== Plasmodium falciparum U3 small nucleolar RNA-associated protein 14, putative (PF3D7_0803100) ==

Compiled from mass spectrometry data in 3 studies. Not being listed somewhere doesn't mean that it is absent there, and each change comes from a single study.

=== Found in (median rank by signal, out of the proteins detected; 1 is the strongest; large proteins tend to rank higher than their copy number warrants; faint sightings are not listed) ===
  gametocytes | #1900 of 4300 (1 study)
  asexual blood stage (Plasmodium falciparum with Homo sapiens) | #2500 of 5900 (1 study)
  cultured cells | #2100 of 3800 (2 studies, 1600 to 2600)

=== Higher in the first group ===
  DPL deletion vs wild type, day 9 [Plasmodium falciparum IGP2 gametocytes in cultured human red blood cells]: 1.5× (n=4)